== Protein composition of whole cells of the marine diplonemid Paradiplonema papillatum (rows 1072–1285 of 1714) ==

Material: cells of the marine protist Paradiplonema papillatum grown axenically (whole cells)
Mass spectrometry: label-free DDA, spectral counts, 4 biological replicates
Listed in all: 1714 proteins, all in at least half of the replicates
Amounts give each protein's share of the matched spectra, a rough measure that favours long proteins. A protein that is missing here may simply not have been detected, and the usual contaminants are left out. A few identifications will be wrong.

Protein disulfide-isomerase-like protein EhSep2 (DIPPA_05927.mRNA.1): 0.018%, detected in 3 of 4; DIPPA_63029.mRNA.1: 0.018%; hypothetical protein (DIPPA_05916.mRNA.1): 0.018%, detected in 3 of 4; hypothetical protein (DIPPA_08188.mRNA.1): 0.018%; hypothetical protein (DIPPA_24062.mRNA.1): 0.017%; 26S protease regulatory subunit 4 homolog (DIPPA_07360.mRNA.1): 0.017%; 2-oxoisovalerate dehydrogenase subunit beta mitochondrial (DIPPA_20575.mRNA.1): 0.017%; hypothetical protein conserved (DIPPA_33223.mRNA.1): 0.017%; DIPPA_11802.mRNA.1: 0.017%; DIPPA_34828.mRNA.1: 0.017%; DIPPA_22282.mRNA.1: 0.017%; hypothetical protein (DIPPA_02938.mRNA.1): 0.017%; Pyrroline-5-carboxylate reductase (DIPPA_14309.mRNA.1): 0.017%, detected in 3 of 4; cAMP-dependent protein kinase regulatory subunit (DIPPA_01093.mRNA.1): 0.017%; Putative serine/threonine-protein kinase A (DIPPA_23053.mRNA.1): 0.017%; Eukaryotic translation initiation factor 3 subunit F (DIPPA_22510.mRNA.1): 0.017%; Beta-ureidopropionase (DIPPA_00135.mRNA.1): 0.017%; 3-oxoacyl-[acyl-carrier-protein] reductase FabG (DIPPA_22432.mRNA.1): 0.017%, detected in 3 of 4.
Hydroxyacylglutathione hydrolase (DIPPA_59722.mRNA.1): 0.017%, detected in 3 of 4; hypothetical protein DQ04_01271170 (DIPPA_24731.mRNA.1): 0.017%, detected in 3 of 4; Serine/threonine-protein phosphatase BSL3 (DIPPA_13683.mRNA.1): 0.017%; 26S proteasome regulatory subunit RPN13 (DIPPA_29840.mRNA.1): 0.017%; Cold shock protein 1 (DIPPA_14339.mRNA.1): 0.017%, detected in 3 of 4; Signal recognition particle subunit SRP68 (DIPPA_33558.mRNA.1): 0.017%; Eukaryotic translation initiation factor 2 subunit beta (DIPPA_05588.mRNA.1): 0.017%; DIPPA_15073.mRNA.1: 0.017%; hypothetical protein (DIPPA_20416.mRNA.1): 0.017%; hypothetical protein (DIPPA_17141.mRNA.1): 0.017%; DIPPA_03325.mRNA.1: 0.017%; hypothetical protein (DIPPA_16349.mRNA.1): 0.017%; Ubiquitin carboxyl-terminal hydrolase 2 (DIPPA_06884.mRNA.1): 0.017%; Aldehyde dehydrogenase family 2 member B4 mitochondrial (DIPPA_01856.mRNA.1): 0.017%; DIPPA_14593.mRNA.1: 0.017%, detected in 3 of 4; DIPPA_04288.mRNA.1: 0.017%, detected in 3 of 4; NADH-cytochrome b5 reductase-like protein (DIPPA_10570.mRNA.1): 0.017%; Protein white (DIPPA_00826.mRNA.1): 0.017%.
hypothetical protein (DIPPA_25519.mRNA.1): 0.017%, detected in 3 of 4; eIF-2-alpha kinase activator GCN1 (DIPPA_01767.mRNA.1): 0.017%; Protein yop1 (DIPPA_32974.mRNA.1): 0.017%; conserved hypothetical protein (DIPPA_08210.mRNA.1): 0.017%, detected in 3 of 4; Glutathione synthetase (DIPPA_20599.mRNA.1): 0.017%; Caltractin (DIPPA_02999.mRNA.1): 0.017%; Probable proteasome subunit beta type-2 (DIPPA_04528.mRNA.1): 0.017%; Protein transport protein Sec61 subunit alpha (DIPPA_15698.mRNA.1): 0.016%; Probable alpha-L-arabinofuranosidase B (DIPPA_32874.mRNA.1): 0.016%; NAD-dependent epimerase/dehydratase family protein (DIPPA_01113.mRNA.1): 0.016%, detected in 3 of 4; hypothetical protein (DIPPA_14395.mRNA.1): 0.016%; DIPPA_00413.mRNA.1: 0.016%; Alpha-N-acetylglucosaminidase (DIPPA_14393.mRNA.1): 0.016%; Poly polymerase (DIPPA_27371.mRNA.1): 0.016%; Polyadenylate-binding protein 2 (DIPPA_32965.mRNA.1): 0.016%; Thioredoxin-1 (DIPPA_12572.mRNA.1): 0.016%; DIPPA_00059.mRNA.1: 0.016%; Glutaredoxin-C3 (DIPPA_29837.mRNA.1): 0.016%.
Gamma-glutamyl hydrolase A (DIPPA_20632.mRNA.1): 0.015%; DIPPA_06020.mRNA.1: 0.015%; hypothetical protein conserved (DIPPA_25886.mRNA.1): 0.015%; viral life cyclerelated protein (DIPPA_14521.mRNA.1): 0.015%; conserved Plasmodium protein unknown function (DIPPA_32249.mRNA.1): 0.015%; DIPPA_22687.mRNA.1: 0.015%; RNA-binding protein fusilli (DIPPA_23095.mRNA.1): 0.015%; DIPPA_35906.mRNA.1: 0.015%; ADP-ribosylation factor 1 (DIPPA_34939.mRNA.1): 0.015%; Putative Acyl-CoA dehydrogenase (DIPPA_62623.mRNA.1): 0.015%; 26S proteasome non-ATPase regulatory subunit 1 homolog B (DIPPA_16347.mRNA.1): 0.015%; Triphosphate tunel metalloenzyme 3 (DIPPA_27993.mRNA.1): 0.015%; putative kinesin (DIPPA_00463.mRNA.1): 0.015%; Glutathione S-transferase (DIPPA_02464.mRNA.1): 0.015%; Carbonic anhydrase (DIPPA_12309.mRNA.1): 0.015%, detected in 3 of 4; flagellar protein essential for flagellar pocket biogenesis (DIPPA_12645.mRNA.1): 0.015%; Heat shock 70 kDa protein, mitochondrial (DIPPA_35588.mRNA.1): 0.015%, detected in 3 of 4; conserved hypothetical protein (DIPPA_02911.mRNA.1): 0.015%.
Phosphoenolpyruvate phosphomutase (DIPPA_32739.mRNA.1): 0.015%, detected in 3 of 4; Ras-related protein Rab-5A (DIPPA_14433.mRNA.1): 0.015%; DIPPA_22397.mRNA.1: 0.015%, detected in 3 of 4; Dolichyl-diphosphooligosaccharide--protein glycosyltransferase subunit STT3 (DIPPA_17271.mRNA.1): 0.015%, detected in 3 of 4; Probable E3 ubiquitin-protein ligase HERC2 (DIPPA_09710.mRNA.1): 0.015%, detected in 3 of 4; DIPPA_13864.mRNA.1: 0.015%; Calcineurin subunit A (DIPPA_31499.mRNA.1): 0.015%; Thioredoxin domain-containing protein 12 OS_Homo sapiens GN_TXNDC12 PE_1 SV_1 (DIPPA_07468.mRNA.1): 0.015%, detected in 3 of 4; Protein costars (DIPPA_30127.mRNA.1): 0.015%; DIPPA_31915.mRNA.1: 0.015%, detected in 3 of 4; Uncharacterized serine carboxypeptidase K10B2.2 (DIPPA_27410.mRNA.1): 0.015%; threonine 3-dehydrogenase (DIPPA_11409.mRNA.1): 0.015%; DIPPA_13133.mRNA.1: 0.015%, detected in 3 of 4; DIPPA_10992.mRNA.1: 0.015%; DIPPA_35490.mRNA.1: 0.015%; hypothetical protein (DIPPA_34330.mRNA.1): 0.014%; Arginine deiminase (DIPPA_01189.mRNA.1): 0.014%; Protein DlpA (DIPPA_09894.mRNA.1): 0.014%.
DIPPA_11749.mRNA.1: 0.014%; ATP-dependent 6-phosphofructokinase 3 (DIPPA_24773.mRNA.1): 0.014%, detected in 3 of 4; DIPPA_10323.mRNA.1: 0.014%; Asparagine synthetase [glutamine-hydrolyzing] 1 (DIPPA_33283.mRNA.1): 0.014%; hypothetical protein (DIPPA_35656.mRNA.1): 0.014%; Probable prefoldin subunit 2 (DIPPA_33214.mRNA.1): 0.014%; Eukaryotic translation initiation factor 4E (DIPPA_02558.mRNA.1): 0.014%; Uroporphyrinogen decarboxylase (DIPPA_01434.mRNA.1): 0.014%; Regulator of nonsense transcripts 1 homolog (DIPPA_22055.mRNA.1): 0.014%, detected in 3 of 4; hypothetical protein (DIPPA_03606.mRNA.1): 0.014%; Pectin acetylesterase 3 (DIPPA_06153.mRNA.1): 0.014%; Peptidyl-prolyl cis-trans isomerase ESS1 (DIPPA_23054.mRNA.1): 0.014%; DIPPA_18866.mRNA.1: 0.014%; hypothetical protein (DIPPA_05132.mRNA.1): 0.014%; Coatomer subunit beta-2 (DIPPA_02447.mRNA.1): 0.014%; Polyadenylate-binding protein 2 (DIPPA_12123.mRNA.1): 0.014%; Phenylalanine--tRNA ligase alpha subunit cytoplasmic (DIPPA_20594.mRNA.1): 0.014%; DIPPA_15641.mRNA.1: 0.014%.
DIPPA_02289.mRNA.1: 0.014%; AP-4 complex subunit mu (DIPPA_13768.mRNA.1): 0.014%; Probable 5'-nucleotidase (DIPPA_25228.mRNA.1): 0.014%, detected in 2 of 4; DIPPA_32003.mRNA.1: 0.014%, detected in 3 of 4; Eukaryotic translation initiation factor 3 subunit M (DIPPA_15406.mRNA.1): 0.014%, detected in 3 of 4; hypothetical protein (DIPPA_09774.mRNA.1): 0.014%; hypothetical protein (DIPPA_02766.mRNA.1): 0.014%, detected in 3 of 4; Caltractin (DIPPA_28718.mRNA.1): 0.013%, detected in 3 of 4; DIPPA_28135.mRNA.1: 0.013%; hypothetical protein (DIPPA_23469.mRNA.1): 0.013%; GTP-binding protein SAR1B (DIPPA_22352.mRNA.1): 0.013%, detected in 3 of 4; Transportin-1 (DIPPA_19147.mRNA.1): 0.013%, detected in 3 of 4; Peroxisomal 2 4-dienoyl-CoA reductase (DIPPA_03253.mRNA.1): 0.013%; Extracellular signal-regulated kinase 1 (DIPPA_08028.mRNA.1): 0.013%; DIPPA_06227.mRNA.1: 0.013%, detected in 3 of 4; Protein sum2 (DIPPA_35792.mRNA.1): 0.013%; Gim5A protein (DIPPA_12545.mRNA.1): 0.013%; hypothetical protein (DIPPA_18533.mRNA.1): 0.013%, detected in 3 of 4.
Uncharacterized protein YwbO (DIPPA_19612.mRNA.1): 0.013%, detected in 3 of 4; Tryptophan--tRNA ligase cytoplasmic (DIPPA_08432.mRNA.1): 0.013%; Mannan endo-1 6-alpha-mannosidase DCW1 (DIPPA_19847.mRNA.1): 0.013%; hypothetical protein (DIPPA_32963.mRNA.1): 0.013%; Calcium-transporting ATPase sarcoplasmic/endoplasmic reticulum type (DIPPA_25589.mRNA.1): 0.013%, detected in 3 of 4; Branched-chain-amino-acid aminotransferase (DIPPA_22929.mRNA.1): 0.013%, detected in 3 of 4; ATP-dependent helicase NAM7 (DIPPA_22437.mRNA.1): 0.013%; Cytochrome c oxidase copper chaperone 1 (DIPPA_22952.mRNA.1): 0.013%, detected in 3 of 4; Probable phosphoglucomutase cytoplasmic 2 (DIPPA_29153.mRNA.1): 0.013%, detected in 3 of 4; hypothetical protein (DIPPA_17896.mRNA.1): 0.013%, detected in 3 of 4; calmodulin-like protein containing EF hand domain (DIPPA_34167.mRNA.1): 0.013%, detected in 3 of 4; Choline O-acetyltransferase (DIPPA_19473.mRNA.1): 0.013%, detected in 2 of 4; Probable catechol O-methyltransferase 1 (DIPPA_20183.mRNA.1): 0.012%; Fructose-bisphosphate aldolase glycosomal (DIPPA_23086.mRNA.1): 0.012%, detected in 3 of 4; Vacuolar proton translocating ATPase 100 kDa subunit (DIPPA_26911.mRNA.1): 0.012%, detected in 3 of 4; 60S ribosomal protein L34 (DIPPA_27181.mRNA.1): 0.012%; hypothetical protein (DIPPA_20258.mRNA.1): 0.012%, detected in 3 of 4; hypothetical protein (DIPPA_28015.mRNA.1): 0.012%, detected in 2 of 4.
Putative leucine-rich repeat-containing protein DDB_G0290503 (DIPPA_05073.mRNA.1): 0.012%; AP-4 complex subunit epsilon (DIPPA_28874.mRNA.1): 0.012%; hypothetical protein (DIPPA_19701.mRNA.1): 0.012%; hypothetical protein (DIPPA_10948.mRNA.1): 0.012%; ABC transporter F family member 1 (DIPPA_09094.mRNA.1): 0.012%; Vacuolar protein sorting-associated protein 35B (DIPPA_07114.mRNA.1): 0.012%; Cytochrome b5 (DIPPA_34775.mRNA.1): 0.012%; Protein NIF3 homolog (DIPPA_11785.mRNA.1): 0.012%, detected in 3 of 4; Polyadenylate-binding protein 2 (DIPPA_29168.mRNA.1): 0.012%; Zinc finger CCCH domain-containing protein 11 (DIPPA_23016.mRNA.1): 0.012%; NADP-dependent alcohol dehydrogenase C 1 (DIPPA_21241.mRNA.1): 0.012%, detected in 3 of 4; 26S proteasome non-ATPase regulatory subunit 11 (DIPPA_13815.mRNA.1): 0.012%, detected in 2 of 4; 60S ribosomal protein L44 (DIPPA_30806.mRNA.1): 0.012%, detected in 3 of 4; 40S ribosomal protein S25 (DIPPA_13500.mRNA.1): 0.012%; WW domain-containing oxidoreductase (DIPPA_08586.mRNA.1): 0.012%; DIPPA_08902.mRNA.1: 0.012%; Putative fatty acid elongation protein 3 (DIPPA_29407.mRNA.1): 0.012%; Nicotinate-nucleotide pyrophosphorylase (DIPPA_02809.mRNA.1): 0.012%, detected in 3 of 4.
Importin subunit beta-3 (DIPPA_22579.mRNA.1): 0.012%; hypothetical protein (DIPPA_32792.mRNA.1): 0.012%; RNA-binding protein sym-2 (DIPPA_26295.mRNA.1): 0.012%; hypothetical protein (DIPPA_08832.mRNA.1): 0.012%; hypothetical protein (DIPPA_00123.mRNA.1): 0.012%; Calcineurin subunit B (DIPPA_25202.mRNA.1): 0.012%; Protein phosphatase 1 regulatory subunit SDS22 (DIPPA_04312.mRNA.1): 0.012%, detected in 3 of 4; hypothetical protein DQ04_05091010 partial (DIPPA_03131.mRNA.1): 0.012%; p25-alpha putative (DIPPA_23817.mRNA.1): 0.012%, detected in 3 of 4; Flagellar attachment zone protein 1 (DIPPA_26258.mRNA.1): 0.012%; hypothetical protein (DIPPA_32703.mRNA.1): 0.012%, detected in 3 of 4; EH domain-containing protein 1 (DIPPA_02925.mRNA.1): 0.012%; Probable alpha-mannosidase At5g66150 (DIPPA_13594.mRNA.1): 0.012%; hypothetical protein unknown function (DIPPA_27067.mRNA.1): 0.012%; hypothetical protein conserved (DIPPA_35003.mRNA.1): 0.011%, detected in 3 of 4; Putative protein disulfide-isomerase DDB_G0275025 (DIPPA_14108.mRNA.1): 0.011%, detected in 3 of 4; Probable NAD(P)H-dependent D-xylose reductase xyl1 (DIPPA_12226.mRNA.1): 0.011%; DIPPA_03299.mRNA.1: 0.011%, detected in 3 of 4.
DIPPA_17049.mRNA.1: 0.011%, detected in 3 of 4; Uncharacterized protein (DIPPA_70198.mRNA.1): 0.011%; hypothetical protein (DIPPA_09209.mRNA.1): 0.011%; Acyl-lipid (7-3)-desaturase chloroplastic (DIPPA_25389.mRNA.1): 0.011%; LL-diaminopimelate aminotransferase (DIPPA_28051.mRNA.1): 0.011%, detected in 3 of 4; Isocitrate dehydrogenase (DIPPA_15980.mRNA.1): 0.011%; Cold shock domain-containing protein 4 (DIPPA_19307.mRNA.1): 0.011%; Putative inositol monophosphatase 3 (DIPPA_01577.mRNA.1): 0.011%; DIPPA_25805.mRNA.1: 0.011%; hypothetical protein conserved (DIPPA_07106.mRNA.1): 0.011%, detected in 3 of 4; Cell division protein kinase 2 homolog CRK1 (DIPPA_31386.mRNA.1): 0.011%; Cell differentiation protein rcd1 (DIPPA_04995.mRNA.1): 0.011%; Uncharacterized serine carboxypeptidase F13S12.6 (DIPPA_27101.mRNA.1): 0.011%; Probable protein disulfide-isomerase A6 (DIPPA_15244.mRNA.1): 0.011%; Methionine--tRNA ligase (DIPPA_18776.mRNA.1): 0.011%; hypothetical protein (DIPPA_25262.mRNA.1): 0.011%, detected in 3 of 4; Probable serine/threonine-protein kinase ifkB (DIPPA_08159.mRNA.1): 0.011%; DIPPA_03271.mRNA.1: 0.011%, detected in 3 of 4.
Alpha-galactosidase (DIPPA_34581.mRNA.1): 0.011%; DIPPA_01472.mRNA.1: 0.011%; Uncharacterized methyltransferase MAB_4481 (DIPPA_10424.mRNA.1): 0.011%, detected in 3 of 4; Probable cysteine desulfurase mitochondrial (DIPPA_04960.mRNA.1): 0.011%; DIPPA_32345.mRNA.1: 0.011%, detected in 3 of 4; Heparanase-like protein 3 (DIPPA_28424.mRNA.1): 0.011%; hypothetical protein (DIPPA_11283.mRNA.1): 0.011%, detected in 3 of 4; Riboflavin biosynthesis protein RibBA (DIPPA_20267.mRNA.1): 0.011%; Histone H2B (DIPPA_34374.mRNA.1): 0.011%, detected in 3 of 4; DIPPA_05844.mRNA.1: 0.011%, detected in 3 of 4; Tyrosinase (DIPPA_10370.mRNA.1): 0.011%, detected in 3 of 4; DIPPA_22847.mRNA.1: 0.01%, detected in 2 of 4; hypothetical protein (DIPPA_20860.mRNA.1): 0.01%, detected in 2 of 4; Kinesin-like protein klp-3 (DIPPA_18235.mRNA.1): 0.01%, detected in 2 of 4; hypothetical protein (DIPPA_22360.mRNA.1): 0.01%; Inosine-5'-monophosphate dehydrogenase (DIPPA_15898.mRNA.1): 0.01%, detected in 3 of 4.